== Metabolites detected in cecal content of cefoperazone-treated C57BL/6 mice before Clostridioides difficile challenge (1 to 180 of 541) ==

Young adult male and female C57BL/6 mice were given the broad-spectrum cephalosporin cefoperazone in their drinking water for five days, then two days of plain water, which depletes the gut microbiota and makes them susceptible to C. difficile. Cecal content was collected just before oral challenge with C. difficile spores and profiled by untargeted liquid chromatography–mass spectrometry covering polar metabolites and lipids.

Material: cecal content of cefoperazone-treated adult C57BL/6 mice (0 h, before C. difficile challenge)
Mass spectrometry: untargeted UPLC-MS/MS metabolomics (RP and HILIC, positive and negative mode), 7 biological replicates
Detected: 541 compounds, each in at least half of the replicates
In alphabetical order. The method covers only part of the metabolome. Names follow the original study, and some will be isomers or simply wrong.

name	found in
1,5-Anhydroglucitol	7/7
1-(3-Aminopropyl)-2-pyrrolidone	7/7
1-Kestose	7/7
1-Methyladenine	7/7
1-Methylguanine	7/7
1-Methylhistidine	7/7
1-Methylimidazoleacetic acid	7/7
1-Methylnicotinamide	7/7
1-Pyrroline-5-carboxylic acid	7/7
10-Hydroxystearic acid	7/7
12,13-DiHOME	7/7
12-HETE	6/7
13-HODE or 9-HODE	7/7
15-Methylpalmitic acid	7/7
17-Methylstearic acid	7/7
2,3-Dihydroxyisovaleric acid	5/7
2-Aminoadipic acid	7/7
2-Hydroxy-3-methylvaleric acid	7/7
2-Hydroxydecanoic acid	5/7
2-Hydroxyisocaproic acid	7/7
2-Hydroxyisovaleric acid	7/7
2-Hydroxypalmitic acid	7/7
2-Hydroxystearic acid	7/7
2-Keto-3-deoxygluconic acid	7/7
2-Ketogluconic acid	7/7
2-Ketogulonic acid	7/7
2-Methylcitric acid or Homocitric acid	6/7
2-Oxindole-3-acetic acid	7/7
2-Oxoglutaric acid	7/7
2-Quinolone	7/7
3'-Sialyllactose	7/7
3-(4-Hydroxyphenyl)lactic acid	7/7
3-Carboxyadipic acid	7/7
3-Dehydrocholic acid	6/7
3-Deoxy-D-manno-octulosonic acid	7/7
3-Hydroxy-3-methylglutaric acid	7/7
3-Hydroxybutyric acid	7/7
3-Hydroxydecanoic acid	7/7
3-Hydroxydodecanoic acid	7/7
3-Hydroxyhexadecanoic acid	7/7
3-Hydroxyisobutyric acid	7/7
3-Hydroxyoctanoic acid	7/7
3-Hydroxypropylmercapturic acid	7/7
3-Hydroxypyridine sulfate	5/7
3-Hydroxysebacic acid	7/7
3-Methyl-2-oxobutanoic acid	7/7
3-Methyl-2-oxopentanoic acid	7/7
3-Methylhistidine	7/7
3-Phosphoglyceric acid	7/7
3-Ureidopropionic acid	7/7
4-Acetamidobutanoic acid	7/7
4-Guanidinobutanoic acid	7/7
4-Hydroxybenzoic acid	7/7
4-Hydroxycinnamic acid	7/7
4-Hydroxycinnamic acid sulfate	7/7
4-Hydroxyhippuric acid	7/7
4-Hydroxymandelic acid	6/7
4-Hydroxyphenylpyruvic acid	7/7
4-Methyl-2-oxopentanoic acid	7/7
4-Pyridoxic acid	7/7
5'-Methylthioadenosine	7/7
5-Hydroxylysine	7/7
5-Methyl-2'-deoxycytidine	7/7
5-Methyluridine	6/7
7-Methylguanine	7/7
7alpha-Hydroxy-3-oxo-4-cholestenoic acid	7/7
8-Hydroxyguanine	7/7
9,10-DiHOME	7/7
Aconitic acid	7/7
Adenine	7/7
Adenosine	7/7
ADMA or SDMA	7/7
Afromosin	7/7
Alanine	7/7
Alanylleucine	7/7
Allantoin	7/7
alpha-Tocopherol	7/7
alpha-Tocopherol acetate	7/7
alpha-Tocotrienol	7/7
Anserine	7/7
Apigenin	7/7
Arabinose	7/7
Arabitol or Xylitol	7/7
Arabonic acid or Xylonic acid	7/7
Arachidonic acid	7/7
Arginine	7/7
Argininosuccinic acid	7/7
Asparagine	7/7
Aspartic acid	7/7
Azelaic acid	7/7
Behenic acid	7/7
Benzoic acid	7/7
beta-Alanine	7/7
beta-Citrylglutamic acid	7/7
beta-Guanidinopropionic acid	6/7
beta-Sitosterol	7/7
Betaine	7/7
Bilirubin	6/7
Biliverdin	7/7
Biochanin A	7/7
Caffeic acid sulfate	7/7
cAMP	5/7
Campesterol	7/7
CAR 14:0	7/7
CAR 14:1	7/7
CAR 16:0	7/7
CAR 16:1	7/7
CAR 18:0	7/7
CAR 18:1	7/7
CAR 18:2	6/7
CAR 2:0	7/7
CAR 3:0	7/7
CAR 4:0	5/7
CAR 5:0	7/7
CAR 6:0	7/7
CAR 8:0	7/7
CAR 8:0;DC	7/7
Carboxyethyl-GABA	7/7
Carnitine	7/7
Carnosine	7/7
Cer 18:0;O2/16:0	7/7
Cer 18:1;O2/16:0	7/7
Cer 18:1;O2/18:0	7/7
Chenodeoxycholic acid	7/7
chiro-Inositol	7/7
Cholest-4-en-3-one	7/7
Cholesterol	7/7
Cholic acid	7/7
Cholic acid sulfate	7/7
Choline	7/7
Chrysoeriol	7/7
cis-Urocanic acid	7/7
Citraconic acid or Glutaconic acid	7/7
Citric acid	7/7
Citrulline	7/7
CMP	5/7
Coumaroylquinic acid	7/7
Creatine	7/7
Creatinine	7/7
Cystathionine	7/7
Cysteic acid	7/7
Cysteine	7/7
Cysteinesulfinic acid	7/7
Cysteinylglycine	7/7
Cystine	7/7
Cytidine	7/7
Cytosine	7/7
Daidzein	7/7
Daidzein sulfate	7/7
Daidzin	7/7
delta-Tocopherol	7/7
Deoxycarnitine	7/7
Deoxycholic acid	5/7
Deoxycytidine	7/7
Deoxyguanosine	4/7
Deoxyinosine	6/7
DG 16:0_18:1	7/7
DG 16:0_18:2	7/7
DG 16:0_18:3	6/7
DG 16:0_20:4	6/7
DG 16:1_18:2	7/7
DG 18:1_18:2	7/7
DG 18:2_18:2	7/7
DG 18:2_18:3	7/7
DG 34:3	7/7
DGDG 16:0/18:2	7/7
DGDG 18:2/18:2	6/7
DHA	7/7
Digalacturonic acid	7/7
Dihydrothymine	7/7
Dimethylglycine	7/7
Dodecanedioic acid	6/7
Ectoine	7/7
EPA	7/7
Ergothioneine	7/7
Erythritol	7/7
Erythronic acid	7/7
Ethylmalonic acid	7/7
FA 10:0	7/7
FA 12:1	7/7

The list is not ordered by abundance, so position carries no meaning. Besides host metabolites such as taurine-conjugated bile acids (taurocholic and tauromuricholic acid), it includes many diet-derived plant compounds, such as soy isoflavones (daidzein, genistein) and soyasaponins, which come from the chow.